## SGIP1, SH3-containing GRB2-like protein 3-interacting protein 1, Homo sapiens

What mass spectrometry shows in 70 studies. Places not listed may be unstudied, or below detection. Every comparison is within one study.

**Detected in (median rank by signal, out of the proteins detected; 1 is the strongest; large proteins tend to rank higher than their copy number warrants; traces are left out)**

  motor cortex  rank 250 of 3000 (1 study)
  premotor cortex  rank 320 of 3700 (1 study)
  cerebral cortex  rank 700 of 5500 (5 studies, 490 to 1500)
  hippocampus  rank 630 of 4100 (4 studies, 560 to 700)
  CA1 region of hippocampus  rank 760 of 5300 (1 study)
  white matter  rank 690 of 4100 (2 studies, 440 to 940)
  iPSC-derived dopaminergic neurons  rank 1000 of 8800 (1 study)
  prefrontal cortex  rank 530 of 1600 (3 studies, 490 to 700)
  dorsolateral prefrontal cortex  rank 700 of 2800 (1 study)
  perirhinal cortex  rank 970 of 4900 (1 study)
  temporal cortex  rank 1000 of 4800 (2 studies, 930 to 1100)
  brain  rank 1100 of 4700 (5 studies, 420 to 4100)
  frontal cortex  rank 1000 of 3900 (4 studies, 220 to 1400)
  middle temporal gyrus  rank 920 of 3200 (1 study)
  occipital cortex  rank 1000 of 3800 (1 study)
  entorhinal cortex  rank 1200 of 4800 (1 study)
  sensorimotor cortex  rank 960 of 3200 (1 study)
  dentate gyrus  rank 1300 of 4900 (1 study)
  amygdala  rank 800 of 1700 (1 study)
  parietal cortex  rank 1200 of 3700 (1 study)
  substantia nigra  rank 1400 of 5000 (2 studies, 570 to 2300)
  cerebellum  rank 1200 of 3700 (5 studies, 570 to 2000)
  temporal lobe  rank 1300 of 3800 (1 study)
  iPSC-derived cortical neurons  rank 1500 of 4600 (1 study)
  olfactory bulb  rank 1300 of 2700 (1 study)
  iPSC-derived neurons  rank 2300 of 7500 (4 studies, 1800 to 5200)
  MRC-5 cells  rank 2100 of 5900 (1 study)
  glioblastoma tumor  rank 1600 of 3100 (1 study)
  MRC-5 cells (Homo sapiens with Simian adenovirus Y25 with Severe acute respiratory syndrome coronavirus 2)  rank 2300 of 5900 (1 study)
  meninges  rank 1600 of 2400 (1 study)
  pluripotent stem cell-derived neurons  rank 2400 of 4100 (1 study)
  cortical organoids  rank 2800 of 5500 (2 studies, 2200 to 3400)
  KCNR cells  rank 4000 of 8700 (1 study)
  iPSC-derived neural cells  rank 3900 of 8300 (1 study)
  induced neurons  rank 3700 of 7600 (3 studies, 3200 to 4800)
  SH-SY5Y cells  rank 4100 of 8100 (2 studies, 2300 to 5900)
  hippocampal graft (Homo sapiens with Mus musculus)  rank 4000 of 7600 (1 study)
  iPSC-derived neuronal cells  rank 4400 of 7600 (1 study)
  medulloblastoma  rank 4600 of 8200 (1 study)
  medulloblastoma tumor  rank 4700 of 8300 (1 study)
  MAST109 cells  rank 5000 of 8700 (1 study)
  iPSC-derived retinal pigment epithelium  rank 4700 of 7600 (1 study)
  Mast97 cells  rank 6000 of 8700 (1 study)

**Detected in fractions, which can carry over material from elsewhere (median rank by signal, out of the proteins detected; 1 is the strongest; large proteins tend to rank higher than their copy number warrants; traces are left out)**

  hippocampus, extracellular vesicles  rank 120 of 870 (1 study)
  caudate nucleus, extracellular vesicles  rank 160 of 840 (1 study)
  angular gyrus, sarkosyl-insoluble fraction  rank 560 of 7500 (1 study)
  hippocampus, RIPA buffer extract  rank 420 of 4200 (1 study)
  hippocampus, lysis buffer extract  rank 460 of 4300 (1 study)
  cerebral cortex, synaptoneurosomes  rank 530 of 5400 (1 study)
  prefrontal cortex, extracellular vesicles  rank 220 of 820 (1 study)
  angular gyrus, Sarkosyl-soluble fraction  rank 540 of 4000 (1 study)
  white matter, extracellular vesicles  rank 820 of 3500 (1 study)

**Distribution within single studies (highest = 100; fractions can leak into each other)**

  COG-LL-355h cells 100, P30-OHKUBO cells 13, CCRF-CEM cells 13, PF-382 cells 11, down to Kasumi-2 cells 9

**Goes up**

  cortical organoids (IDMA medium) vs undifferentiated iPSCs — 10-week cortical organoids differentiated from human induced pluripotent stem cells vs human induced pluripotent stem cells (UCLiOO017-A-1 line) — quantified only in IDMA organoid (n=3)
  cortical organoids (BrainPhys medium) vs undifferentiated iPSCs — 10-week cortical organoids differentiated from human induced pluripotent stem cells vs human induced pluripotent stem cells (UCLiOO017-A-1 line) — quantified only in BrainPhys organoid (n=3)
  14 days of differentiation (PBS) vs undifferentiated — human neural stem cells differentiated in culture for 14 days vs human neural stem cells in culture — quantified only in PBS (n=3)
  replicative senescent vs proliferative, both ATP-supplemented — NP-40-insoluble fraction of human IMR90 lung fibroblasts — quantified only in Senescent ATP (n=4)
  replicative senescent vs proliferative — NP-40-soluble fraction of human IMR90 lung fibroblasts — 1.9x (n=4)
  replicative senescent vs proliferative, both ATP-supplemented — NP-40-soluble fraction of human IMR90 lung fibroblasts — 1.8x (n=4)
  Inflachromene (5 days) vs untreated — proliferative early-passage human IMR90 lung fibroblasts — 3.1x (n=3)
  serum starvation (0.01% FBS, 1 day) vs complete medium — proliferative early-passage human IMR90 lung fibroblasts — 1.8x (n=3)
  replicative senescent vs proliferative cells — human IMR90 lung fibroblasts — 1.5x (n=4)
  replicative senescence vs proliferative cells — human IMR90 lung fibroblasts — 1.9x (n=4)
  replicative senescence vs proliferative — human IMR90 lung fibroblasts — 1.9x (n=4)
  replicative senescence vs proliferative, both treated with 8 uM Bortezomib for 4 h — human IMR90 lung fibroblasts — 1.9x (n=4)
  Ngn2-induced neurons (18 days) vs hiPSCs — human hiPSC-derived Ngn2-induced neurons vs human hiPSCs — 30x (n=2)
  9 days of differentiation vs undifferentiated iPSCs — human iPSC-derived NGN2-induced glial-free excitatory neurons (igNeurons) differentiated from iPSCs — 5.8x (n=3)
  day 15 vs day 9 of differentiation — human iPSC-derived NGN2-induced glial-free excitatory neurons (igNeurons) differentiated from iPSCs — 1.9x (n=3)
  day 40 neurons vs undifferentiated iPSCs — human iPSC-derived NGN2-induced glial-free excitatory neurons (igNeurons) differentiated from iPSCs — 27x (n=3)
  day 7 of neuronal induction vs undifferentiated iPSCs — human iPSC-derived cells carrying doxycycline-inducible NGN2, cultured feeder-free — quantified only in Day 7 neurons (n=3)
  day 14 of neuronal induction vs undifferentiated iPSCs — human iPSC-derived cells carrying doxycycline-inducible NGN2, cultured feeder-free — quantified only in Day 14 neurons (n=3)
  day 10 of neuronal differentiation vs undifferentiated iPSCs — human KOLF2.1J iPSCs differentiated into neurons in culture — 2.2x (n=5)
  day 14 of neuronal differentiation vs undifferentiated iPSCs — human KOLF2.1J iPSCs differentiated into neurons in culture — 3.6x (n=5)
  day 21 of neuronal differentiation vs undifferentiated iPSCs — human KOLF2.1J iPSCs differentiated into neurons in culture — 5x (n=5)
  day 28 of neuronal differentiation vs undifferentiated iPSCs — human KOLF2.1J iPSCs differentiated into neurons in culture — 7.3x (n=5)
  differentiated vs undifferentiated, wild type — human SH-SY5Y neuroblastoma cells — quantified only in Diff WT (n=3)
  retinoic acid in 10% FBS for 6 days vs undifferentiated — human SH-SY5Y neuroblastoma cells — quantified only in high RA d6 (n=3)
  retinoic acid then retinoic acid plus TPA in 10% FBS for 6 days vs undifferentiated — human SH-SY5Y neuroblastoma cells — quantified only in high RA/TPA d6 (n=3)
  aging vs control — human WI-38 fibroblast cells — 2.1x

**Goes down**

  Alzheimer's disease vs age-matched controls — angular gyrus of human brain, sarkosyl-insoluble fraction — 1.5x (n=44)

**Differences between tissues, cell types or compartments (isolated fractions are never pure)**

  density fraction 7 (mitochondria-enriched EVs) vs fraction 4 (endo-lysosomal-enriched EVs) — extracellular vesicles isolated by density gradient from postmortem brain tissue of individuals with Alzheimer's disease — 1.9x lower (n=8)
  density fraction 8 vs fraction 1 — extracellular vesicles isolated by density gradient from postmortem brain tissue of individuals with Alzheimer's disease — 2.1x lower (n=5)
  isolated cerebral vessels vs bulk cortical tissue — cortical brain tissue of healthy adult humans — 9.5x lower (n=4)
  white matter vs cortex in control brain — laser-microdissected formalin-fixed post-mortem human brain tissue — 32x lower (n=3)

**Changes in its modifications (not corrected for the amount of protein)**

  S169 phosphorylation (Q9BQI5): DYRK1B-SFB overexpression (doxycycline, 36 h) vs DYRK1B control line — human RPE1 epithelial cells — 1.4x higher (n=2)
  S169 phosphorylation (Q9BQI5): DYRK1A(WT)-SFB overexpression vs parental — human RPE-1 retinal pigment epithelial cells — 1.3x lower (n=4)
  S486 phosphorylation (Q9BQI5): 10% serum (10 min) vs untreated — human cardiac myocytes (HCM) in culture — 19x higher (n=4)
  T180 and/or T182 phosphorylation (Q9BQI5): monkeypox virus infection (24 h) vs mock — human foreskin fibroblast HFF-1 cells — 1.8x lower (n=5)
  T182 phosphorylation (Q9BQI5): DYRK1B-SFB overexpression (doxycycline, 36 h) vs DYRK1B control line — human RPE1 epithelial cells — 3.9x higher (n=2)